# TGGT1_263700 (Ribosomal protein RPS14) in Toxoplasma gondii

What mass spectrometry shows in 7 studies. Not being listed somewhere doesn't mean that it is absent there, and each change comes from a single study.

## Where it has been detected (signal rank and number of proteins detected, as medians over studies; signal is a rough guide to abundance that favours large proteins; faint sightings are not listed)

- cultured cells	no. 120 of 2600 (1 study)
- tachyzoites	no. 180 of 4400 (3 studies, 100 to 570)

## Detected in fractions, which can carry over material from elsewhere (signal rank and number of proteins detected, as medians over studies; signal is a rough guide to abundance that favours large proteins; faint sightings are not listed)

- tachyzoites, cytoskeleton	no. 38 of 980 (1 study)
- tachyzoites, exosomes	no. 40 of 320 (1 study)
- tachyzoites, ectosomes	no. 60 of 230 (1 study)

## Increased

- cultured human cells | Toxoplasma gondii infection vs uninfected | quantified only in infected (n=6)

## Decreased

- Toxoplasma gondii GT1 tachyzoites purified from infected human foreskin fibroblast cultures | iron depletion (deferoxamine) vs control | 1.6x (n=3)